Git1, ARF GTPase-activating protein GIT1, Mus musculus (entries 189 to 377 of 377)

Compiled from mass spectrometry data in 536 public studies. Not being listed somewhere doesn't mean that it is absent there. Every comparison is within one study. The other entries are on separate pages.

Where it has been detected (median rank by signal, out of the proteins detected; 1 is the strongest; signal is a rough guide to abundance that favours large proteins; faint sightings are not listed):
• T cells	no. 3400 of 6800 (2 studies, 3300 to 3500)
• activated splenocytes	no. 2900 of 5000 (1 study)
• large intestine	no. 3500 of 7300 (1 study)
• back skin	no. 2500 of 3600 (1 study)
• blastocyst	no. 3000 of 5200 (2 studies, 2800 to 3100)
• reprogrammed hepatocytes	no. 2600 of 3800 (1 study)
• MII oocytes	no. 3000 of 5200 (2 studies, 3000 to 3100)
• late 1-cell embryo	no. 3100 of 5200 (2 studies, 2800 to 3300)
• pancreatic cancer cells	no. 3600 of 7100 (1 study)
• Neuro-2a cells	no. 3600 of 7200 (2 studies, 3200 to 4000)
• primary myoblasts	no. 3300 of 6000 (1 study)
• cancer-associated fibroblasts	no. 3100 of 5500 (1 study)
• B cells	no. 3500 of 6800 (2 studies, 3200 to 3800)
• embryonic fibroblasts	no. 3500 of 6700 (15 studies, middle half 2900 to 3700)
• full-grown oocytes	no. 2800 of 4200 (1 study)
• alveolar macrophages	no. 2700 of 4000 (1 study)
• pancreas	no. 3800 of 7400 (2 studies, 3500 to 4000)
• bone marrow	no. 3800 of 7600 (2 studies, 3200 to 4400)
• pluripotent stem cells	no. 3700 of 7000 (1 study)
• J774A.1 cells	no. 3400 of 5900 (1 study)
• adipose tissue	no. 3600 of 6500 (1 study)
• preosteoclasts	no. 3300 of 5600 (1 study)
• left ventricle	no. 3100 of 4900 (4 studies, 1900 to 3300)
• spinal cord stem cell cultures	no. 3200 of 4900 (1 study)
• MEF cells	no. 3200 of 5100 (1 study)
• bone marrow neutrophils	no. 2900 of 4200 (1 study)
• right ventricle	no. 3200 of 4900 (3 studies, 1900 to 3400)
• preMegE bone marrow progenitors	no. 3000 of 4200 (1 study)
• Hoxb8 progenitor cells	no. 3200 of 4800 (1 study)
• kidney tubules	no. 3500 of 5600 (1 study)
• intestinal epithelial cells	no. 4000 of 7300 (1 study)
• peritoneal mast cells	no. 3200 of 4700 (1 study)
• natural killer cells	no. 3200 of 4600 (1 study)
• hematopoietic progenitor cells	no. 3900 of 6600 (1 study)
• spleen B cells	no. 3800 of 5900 (2 studies, 3100 to 4400)
• hippocampal graft (Homo sapiens with Mus musculus)	no. 4400 of 7600 (1 study)
• peritoneal macrophages	no. 4500 of 6800 (1 study)

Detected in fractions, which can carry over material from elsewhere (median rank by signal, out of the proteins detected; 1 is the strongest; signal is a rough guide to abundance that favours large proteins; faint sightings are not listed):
• cerebral cortex, synaptoneurosomes	no. 640 of 5500 (2 studies, 460 to 820)
• brain, synaptoneurosomes	no. 620 of 4300 (1 study)
• hippocampus, FACS-sorted mossy fiber synaptosomes	no. 480 of 2400 (1 study)
• hippocampus, synaptic membranes	no. 550 of 2900 (1 study)
• lung, nuclear extract	no. 890 of 7400 (1 study)
• brain, extracellular vesicles	no. 640 of 3700 (1 study)
• synaptosomes	no. 580 of 3000 (1 study)
• prefrontal cortex, synaptic membranes	no. 640 of 3100 (1 study)
• SCLC cells, extracellular vesicles	no. 560 of 2300 (1 study)
• brain, synaptic vesicles	no. 650 of 3100 (1 study)
• striatum synaptosomes, synaptosomes	no. 590 of 2500 (1 study)
• cortical neuron neurites, neurites	no. 820 of 4500 (1 study)
• brain, membranes	no. 780 of 3900 (3 studies, 390 to 1000)
• hippocampus, cytosol	no. 1100 of 7800 (1 study)
• cerebral cortex, cytosol	no. 1300 of 8200 (1 study)
• primary myoblasts, cytoplasm	no. 950 of 3800 (1 study)
• cerebral cortex, synaptosomes	no. 1300 of 6400 (2 studies, 1200 to 1300)
• striatum, synaptic membranes	no. 890 of 3000 (1 study)
• frontal cortex, synaptosomes	no. 900 of 3000 (1 study)
• brain, mitochondria	no. 910 of 3100 (1 study)
• cortical neuron soma, soma	no. 1300 of 5800 (1 study)
• hippocampus, synaptosomes	no. 1200 of 5000 (3 studies, 730 to 1200)
• small intestinal epithelial cells, cytosol	no. 1200 of 4900 (1 study)
• heart left ventricle, soluble fraction	no. 1100 of 3800 (1 study)
• kidney, nuclear extract	no. 1500 of 7200 (1 study)
• C2C12 cells, cytoplasm	no. 1600 of 6900 (1 study)
• striatum, synaptosomes	no. 1800 of 7800 (1 study)
• bone marrow, cytoplasm	no. 1800 of 7300 (1 study)
• embryonic stem cells, chromatin	no. 2000 of 7900 (1 study)

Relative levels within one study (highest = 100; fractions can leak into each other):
• glomerular endothelial cells 100, mesangial cells 31, podocytes 22
• brain 100, kidney 37, liver 23
• cultured microglia 100, BV-2 cells 49, microglia 38
• brain 100, kidney 40, liver 30
• brain 100, lung 46, spleen 32, kidney 26, down to liver 12
• dorsal spinal cord 100, sciatic nerve 95, dorsal root ganglion 55, paw skin 30
• hippocampus 100, frontal cortex 99, striatum 82, septum 82, down to cerebellum 39
• fractions of 4T1 cells: small extracellular vesicles 100, large extracellular vesicles 78, 2800 g pellet 64, blebbisomes 34, down to motile vesicles 27

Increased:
• trametinib plus nintedanib (3 days) vs untreated [secreted proteins in concentrated culture supernatant of mouse 9091 pancreatic cancer cells]: quantified only in 9091 day 3 (n=3)
• trametinib plus nintedanib (7 days) vs untreated [secreted proteins in concentrated culture supernatant of mouse 9091 pancreatic cancer cells]: quantified only in 9091 day 7 (n=3)
• LPS + IL-4 stimulation vs naive [primary B cells from mouse lymph nodes, activated in culture]: 2.8-fold (n=3)
• activated vs naive [primary B cells from mouse lymph nodes]: 2.5-fold (n=3)
• anti-CD40 + IL-4 (40 h) vs naive [B cells purified from lymph nodes of adult C57BL/6 mice]: 1.7-fold (n=3)
• anti-IgM (40 h) vs naive [B cells purified from lymph nodes of adult C57BL/6 mice]: 2.6-fold (n=3)
• anti-IgM + anti-CD40 (40 h) vs naive [B cells purified from lymph nodes of adult C57BL/6 mice]: 2.2-fold (n=3)
• anti-IgM + anti-CD40 + IL-4 (40 h) vs naive [B cells purified from lymph nodes of adult C57BL/6 mice]: 2.6-fold (n=3)
• anti-IgM + IL-4 (40 h) vs naive [B cells purified from lymph nodes of adult C57BL/6 mice]: 2.9-fold (n=3)
• day 3 vs day 0 of reprogramming, wild-type [mouse embryonic fibroblasts and early iPSC colonies during reprogramming with Yamanaka factors]: 1.9-fold (n=3)
• day 3 vs day 0 of reprogramming, CYLD-deficient [mouse embryonic fibroblasts and early iPSC colonies during reprogramming with Yamanaka factors]: 1.6-fold (n=3)
• Clpp knockout plus Lonp1 knockdown vs control [immortalized mouse embryonic fibroblasts]: quantified only in CLPP KO + LONP1 KD (n=3)
• Lonp1 siRNA knockdown vs non-targeting siRNA, both in Clpp knockout cells [immortalized mouse embryonic fibroblasts]: quantified only in CLPP KO + LONP1 KD (n=3)
• 4 weeks high-fat diet then 4 weeks chow vs 8 weeks regular chow [epididymal visceral white adipose tissue of mice]: 2.1-fold (n=5)
• hepatocyte-specific HyD-LIR-Venus expression (Alb-Cre) vs HyD-LIR flox/flox control without Cre [livers of 5-week-old HyD-LIR flox/flox mice]: 2-fold
• hepatocyte-specific Atg7 knockout vs control [cytoplasmic fraction of livers from 3-month-old C57BL/6 mice]: 2.8-fold
• hepatocyte Atg7 knockout with p62 S351A vs control [cytoplasmic fraction of livers from 3-month-old C57BL/6 mice]: 2.7-fold
• 32 °C vs 37 °C, both in 350 mOsm/l medium [quiescent primary lung fibroblasts from mice, grown to confluence in culture]: 1.4-fold (n=2)
• 4F mini-oocytes (day 21) vs in vivo fully grown oocytes [oocyte-like cells (mini-oocytes) induced in culture from mouse embryonic stem cells vs fully grown oocytes collected from ovaries of mice]: 1.8-fold (n=3)

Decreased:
• MYCi361 vs untreated, both activated [primary B cells from mouse lymph nodes]: 1.7-fold (n=3)
• TLR9 ligand added vs none, in wild-type B cells stimulated with anti-IgM and anti-CD40 [splenic CD23+ B cells from mice, purified and stimulated in vitro]: 1.6-fold (n=4)
• TLR9 ligand added vs none, in Rock1 knockout B cells stimulated with anti-IgM and anti-CD40 [splenic CD23+ B cells from mice, purified and stimulated in vitro]: 1.6-fold (n=4)
• DSS colitis day 10 vs healthy [decellularized extracellular matrix of colon from mice]: 1.9-fold (n=5)
• CYLD-deficient vs wild-type, day 4 of reprogramming [mouse embryonic fibroblasts and early iPSC colonies during reprogramming with Yamanaka factors]: 1.7-fold (n=3)
• 48 h vs 0 h [mouse embryonic stem cell-derived gastruloids]: 1.5-fold (n=3)
• 72 h vs 0 h [mouse embryonic stem cell-derived gastruloids]: 1.6-fold (n=3)
• 96 h vs 0 h [mouse embryonic stem cell-derived gastruloids]: 1.7-fold (n=3)
• 4 weeks vs 1 week of age [liver of C57BL/6J mice]: 1.8-fold (n=10)
• osmotic stress (sucrose 450 mosm/L, 24 h) vs control medium, both mock transfected [mouse embryonic fibroblast (MEF) cells]: 2.3-fold (n=5)
• postnatal day 15 vs day 10 [oocytes isolated from mouse ovaries]: 1.6-fold (n=6)
• IFN-γ activation vs resting [phagosomes isolated from RAW264.7 mouse macrophages]: 2.7-fold (n=3)
• glutamatergic neuron-specific Fbxo7 knockout vs wild type [synaptic membrane fraction from striatum of mice]: 1.6-fold (n=3)
• Mov10l1 conditional knockout vs littermate control [testes of adult mice]: 3.1-fold (n=5)

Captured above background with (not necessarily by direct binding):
• anti-MYT1L pull-down vs IgG control, in wild-type mice [immunoprecipitates from brain hemispheres of newborn (P0) mice]: 6.5-fold (n=3)
• anti-MYT1L pull-down vs IgG control, in heterozygous Myt1l mutant mice [immunoprecipitates from brain hemispheres of newborn (P0) mice]: 12-fold (n=3)
• anti-MYT1L pull-down vs IgG control, in homozygous Myt1l mutant mice [immunoprecipitates from brain hemispheres of newborn (P0) mice]: 5.7-fold (n=3)
• TH-Cre;Rosa26-TurboID biotinylated-protein pull-down vs wild-type without TurboID [streptavidin pull-downs from brainstem of adult mice]: 2.2-fold (n=3)
• Homer1 intrabody-TurboID vs control TurboID [biotinylated proteins captured from hippocampal CA1 pyramidal neurons of mice]: 6.7-fold (n=4)
• BirA*-GIT1 proximity labelling vs BirA* alone [streptavidin pull-downs of biotinylated proteins from mouse im-PSC-C2 pancreatic fibroblasts]: quantified only in GIT1 bait (n=3)
• BirA*-ILK proximity labelling vs BirA* control [streptavidin pull-downs of biotinylated proteins from mouse im-PSC-C2 pancreatic fibroblasts]: quantified only in ILK bait (n=3)
• BirA*-β-Pix proximity labelling vs BirA* control [streptavidin pull-downs of biotinylated proteins from mouse im-PSC-C2 pancreatic fibroblasts]: quantified only in β-Pix bait (n=3)
• GFP-N-WASP pull-down vs GFP alone, both unstimulated for 15 min [GFP-Trap pull-downs from N-WASP CRISPR knockout mouse KPC pancreatic cancer cells stably expressing GFP or GFP-N-WASP]: 21-fold (n=3)
• GFP-N-WASP pull-down vs GFP alone, both stimulated with LPA for 15 min [GFP-Trap pull-downs from N-WASP CRISPR knockout mouse KPC pancreatic cancer cells stably expressing GFP or GFP-N-WASP]: 10-fold (n=3)
• GFP-liprin-α1 pull-down vs GFP alone, basal glucose [anti-GFP pull-downs from mouse MIN6 cells expressing GFP-liprin-α1 vs anti-GFP pull-downs from mouse MIN6 cells expressing GFP]: quantified only in Liprin basal (n=3)
• R3 peptide pull-down vs A3 control peptide pull-down [pull-downs with biotinylated peptides from sciatic nerve axoplasm of mice]: 13-fold (n=3)
• R4 peptide pull-down vs N4 control peptide pull-down [pull-downs with biotinylated peptides from sciatic nerve axoplasm of mice]: quantified only in R4 peptide (n=3)
• PSD-targeted TurboID vs no TurboID [streptavidin pull-downs from somatosensory cortex of Tlx3-Cre mice (layer 5 IT neurons)]: 4.7-fold (n=2)
• PSD-targeted TurboID vs no TurboID [streptavidin pull-downs from somatosensory cortex of Sim1-Cre mice (layer 5 PT neurons)]: 3.2-fold (n=2)
• APEX2 labeling vs APEX2-negative control [streptavidin pull-downs from striatum of adult mice with APEX2 expressed in dopaminergic neurons]: quantified only in Str APEX2 (n=4)

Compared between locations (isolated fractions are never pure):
• MoVes vs small EVs [extracellular vesicles from mouse 4T1 breast cancer cells]: 3.2-fold lower (n=3)
• MoVes vs large EVs [extracellular vesicles from mouse 4T1 breast cancer cells]: 3.3-fold lower (n=3)
• isolated brain endothelial cells vs full brain tissue [Mus musculus]: 2.3-fold lower (n=4)
• cerebellum vs hippocampus, males [Mus musculus synaptic membranes]: 3.1-fold lower (n=4)
• cerebellum vs frontal cortex [Mus musculus]: 2.5-fold lower (n=8)
• dorsal spinal cord vs dorsal root ganglia [Mus musculus]: 1.9-fold higher (n=6)
• kidney vs brain [Mus musculus]: 2.7-fold lower (n=2)
• kidney vs brain [Mus musculus]: 2.5-fold lower (n=2)
• kidney vs liver, ZT4 [Mus musculus nuclear extract]: 1.9-fold higher (n=3)
• kidney vs liver, ZT7 [Mus musculus nuclear extract]: 2.6-fold higher (n=3)
• kidney vs liver, ZT10 [Mus musculus nuclear extract]: 2.2-fold higher (n=3)
• liver vs brain [Mus musculus]: 4.4-fold lower (n=2)
• liver vs brain [Mus musculus]: 3.3-fold lower (n=2)
• lung vs liver, ZT7 [Mus musculus nuclear extract]: 4-fold higher (n=3)
• lung vs liver, ZT10 [Mus musculus nuclear extract]: 6.4-fold higher (n=3)
• mesangial cells vs endothelial cells [Mus musculus]: 3-fold lower (n=5)
• nucleus vs cytosol [mouse neural stem cells]: 1.6-fold higher (n=4)
• podocytes vs endothelial cells [Mus musculus]: 4.4-fold lower (n=5)

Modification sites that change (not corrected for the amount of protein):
• S370 phosphorylation (Q68FF6): p38a deletion (4-hydroxytamoxifen) vs ethanol vehicle [mouse mammary tumour cells with a conditional p38a (Mapk14) allele, SILAC-labelled cultures, phosphopeptide-enriched]: 3-fold higher (n=7)
• S371 phosphorylation (Q68FF6): dexamethasone vs untreated, both unstimulated [mouse 3T3-L1 adipocytes differentiated in culture]: 2.5-fold lower (n=4)
• S371 phosphorylation (Q68FF6): ruxolitinib and EPO vs EPO alone, wild-type JAK2 [mouse Ba/F3 pro-B cells expressing JAK2]: quantified only in WT RUX+EPO (n=4)
• S371 phosphorylation (Q68FF6): etoposide (0.5 µM, 4 h) vs untreated [mouse embryonic stem cells grown in SILAC medium]: 1.5-fold lower (n=2)
• S371 phosphorylation (Q68FF6): p38a deletion (4-hydroxytamoxifen) vs ethanol vehicle [mouse mammary tumour cells with a conditional p38a (Mapk14) allele, SILAC-labelled cultures, phosphopeptide-enriched]: 2.7-fold higher (n=7)
• S371 phosphorylation (Q68FF6): Fgfr2 lacking exon 18 overexpression vs GFP [mouse NMuMG mammary epithelial cells stably expressing the indicated construct]: 2.7-fold higher (n=4)
• S371 phosphorylation (Q68FF6): Fgfr2 lacking exon 18 vs full-length Fgfr2 [mouse NMuMG mammary epithelial cells stably expressing the indicated construct]: 2.1-fold higher (n=4)
• S394 phosphorylation (Q68FF6): Fgfr2 lacking exon 18 overexpression vs GFP [mouse NMuMG mammary epithelial cells stably expressing the indicated construct]: 1.6-fold higher (n=4)
• S397 phosphorylation (Q68FF6): P301S (PS19) tauopathy model vs wild type [brain (anterior left hemisphere) of mice]: 1.6-fold lower (n=4)
• S397 phosphorylation (Q68FF6): 72 h of epiblast-like cell induction vs untreated [mouse embryonic stem cells (E14TG2a) differentiated towards epiblast-like cells]: 5.3-fold lower (n=4)
• S397 phosphorylation (Q68FF6): 32 °C vs 37 °C, both in 350 mOsm/l medium [quiescent primary lung fibroblasts from mice, grown to confluence in culture]: 1.3-fold higher (n=2)
• S397 phosphorylation (Q68FF6): day 3 vs day 1 after plating, Erk1 R84H [mouse NIH3T3 cell clones stably expressing human Erk1]: 2.7-fold higher (n=3)
• S397 phosphorylation (Q68FF6): Fgfr2 lacking exon 18 overexpression vs GFP [mouse NMuMG mammary epithelial cells stably expressing the indicated construct]: 1.6-fold higher (n=4)
• S419 phosphorylation (Q68FF6): P301S (PS19) tauopathy model vs wild type [brain (anterior left hemisphere) of mice]: 1.6-fold higher (n=4)
• S419 phosphorylation (Q68FF6): 32 °C vs 37 °C, both in 350 mOsm/l medium [quiescent primary lung fibroblasts from mice, grown to confluence in culture]: 1.9-fold higher (n=2)
• S422 phosphorylation (Q68FF6): P301S (PS19) tauopathy model vs wild type [brain (anterior left hemisphere) of mice]: 1.7-fold higher (n=4)
• S579 phosphorylation (Q68FF6): insulin (100 nM, 10 min) vs no insulin, in control cells [mouse 3T3-L1 adipocytes differentiated in culture]: 2.5-fold higher (n=6)
• S579 phosphorylation (Q68FF6): chronic insulin vs untreated, both insulin-stimulated [mouse 3T3-L1 adipocytes differentiated in culture]: 3.3-fold lower (n=4)
• S580 phosphorylation (Q68FF6): HBSS starvation (1 h) vs fed DMEM, in ULK1-re-expressing cells [ULK1/ULK2 double knockout mouse embryonic fibroblasts]: 1.7-fold lower (n=5)
• S580 phosphorylation (Q68FF6): etoposide (0.5 µM, 4 h) vs untreated [mouse embryonic stem cells grown in SILAC medium]: 2.4-fold lower (n=2)
• S580 phosphorylation (Q68FF6): 4OHT induction of cRAF-ErT2 (2 h) vs non-induced, both with DMSO [Erk1-knockout, Erk2-null mouse embryonic stem cells expressing analogue-sensitive Erk2 Q103A and inducible cRAF-ErT2]: 1.7-fold higher (n=3)
• S580 phosphorylation (Q68FF6): Fgfr2 lacking exon 18 overexpression vs GFP [mouse NMuMG mammary epithelial cells stably expressing the indicated construct]: 2-fold higher (n=4)
• S580 phosphorylation (Q68FF6): Fgfr2 lacking exon 18 vs full-length Fgfr2 [mouse NMuMG mammary epithelial cells stably expressing the indicated construct]: 1.7-fold higher (n=4)
• S601 phosphorylation (Q68FF6): insulin stimulation vs no insulin, both untreated [3T3-L1 adipocytes differentiated in culture from fibroblasts]: 1.6-fold higher (n=4)
• S601 phosphorylation (Q68FF6): JAK2 V617F vs wild-type JAK2, both untreated [mouse Ba/F3 pro-B cells expressing JAK2]: 3-fold higher (n=4)
• S601 phosphorylation (Q68FF6): ruxolitinib and EPO vs EPO alone, wild-type JAK2 [mouse Ba/F3 pro-B cells expressing JAK2]: 2.8-fold lower (n=4)
• S601 phosphorylation (Q68FF6): quizartinib (24 h) vs untreated [mouse Ba/F3 cells expressing FLT3-ITD with the insertion in the juxtamembrane domain]: 1.7-fold lower (n=4)
• S601 phosphorylation (Q68FF6): 30 min of epiblast-like cell induction vs untreated [mouse embryonic stem cells (E14TG2a) differentiated towards epiblast-like cells]: 2.6-fold higher (n=4)
• S601 phosphorylation (Q68FF6): 1 h of epiblast-like cell induction vs untreated [mouse embryonic stem cells (E14TG2a) differentiated towards epiblast-like cells]: 2.7-fold higher (n=4)
• S601 phosphorylation (Q68FF6): 32 °C vs 37 °C, both in 350 mOsm/l medium [quiescent primary lung fibroblasts from mice, grown to confluence in culture]: 1.8-fold higher (n=2)
• S601 and/or S605 phosphorylation (Q68FF6): insulin (100 nM, 10 min) vs no insulin, in control cells [mouse 3T3-L1 adipocytes differentiated in culture]: 1.7-fold higher (n=6)
• S601 and/or S605 phosphorylation (Q68FF6): antimycin A vs untreated, both insulin-stimulated [mouse 3T3-L1 adipocytes differentiated in culture]: 1.7-fold lower (n=4)
• S601+S605 phosphorylation (Q68FF6): TrkC D240A;D242A knock-in vs wild type [cortex of 4-6 week-old mice]: 1.3-fold higher (n=4)
• S605 phosphorylation (Q68FF6): ruxolitinib and EPO vs EPO alone, wild-type JAK2 [mouse Ba/F3 pro-B cells expressing JAK2]: 1.9-fold lower (n=4)
• S605 phosphorylation (Q68FF6): quizartinib (1.5 h) vs untreated [mouse Ba/F3 cells expressing FLT3-ITD with the insertion in the juxtamembrane domain]: 1.8-fold lower (n=4)
• S605 phosphorylation (Q68FF6): quizartinib (24 h) vs untreated [mouse Ba/F3 cells expressing FLT3-ITD with the insertion in the juxtamembrane domain]: 2.7-fold lower (n=4)
• S605 phosphorylation (Q68FF6): quizartinib (24 h) vs untreated [mouse Ba/F3 cells expressing FLT3-ITD with the insertion in the tyrosine kinase domain]: 2.3-fold lower (n=4)
• S605 phosphorylation (Q68FF6): 30 min of epiblast-like cell induction vs untreated [mouse embryonic stem cells (E14TG2a) differentiated towards epiblast-like cells]: 3-fold higher (n=4)
• S605 phosphorylation (Q68FF6): 1 h of epiblast-like cell induction vs untreated [mouse embryonic stem cells (E14TG2a) differentiated towards epiblast-like cells]: 3.1-fold higher (n=4)
• S605 phosphorylation (Q68FF6): 32 °C vs 37 °C, both in 350 mOsm/l medium [quiescent primary lung fibroblasts from mice, grown to confluence in culture]: 1.9-fold higher (n=2)
• S628+S639 phosphorylation (Q68FF6): TrkC D240A;D242A knock-in vs wild type [cortex of 4-6 week-old mice]: 1.4-fold higher (n=4)
• T373 phosphorylation (Q68FF6): pilocarpine-induced status epilepticus vs mock treatment, both 24 h after, diazepam given to both [hippocampus of adult male C57BL/6N mice]: 1.6-fold higher (n=4)
• T401 phosphorylation (Q68FF6): 32 °C vs 37 °C, both in 350 mOsm/l medium [quiescent primary lung fibroblasts from mice, grown to confluence in culture]: 1.3-fold higher (n=2)
• T431 phosphorylation (Q68FF6): dexamethasone vs untreated, both unstimulated [mouse 3T3-L1 adipocytes differentiated in culture]: 8.8-fold lower (n=4)
• Y224 phosphotyrosine (Q68FF6): Fgfr2 lacking exon 18 vs full-length Fgfr2 [mouse NMuMG mammary epithelial cells stably expressing the indicated construct]: quantified only in Fgfr2-FL (n=3)
• Y554 phosphotyrosine (Q68FF6): Fgfr2 lacking exon 18 vs full-length Fgfr2 [mouse NMuMG mammary epithelial cells stably expressing the indicated construct]: 3.6-fold lower (n=3)
• Y563 phosphotyrosine (Q68FF6): Fgfr2 lacking exon 18 vs full-length Fgfr2 [mouse NMuMG mammary epithelial cells stably expressing the indicated construct]: quantified only in Fgfr2-FL (n=3)
• Y607 phosphotyrosine (Q68FF6): Fgfr2 lacking exon 18 vs full-length Fgfr2 [mouse NMuMG mammary epithelial cells stably expressing the indicated construct]: 8.4-fold lower (n=3)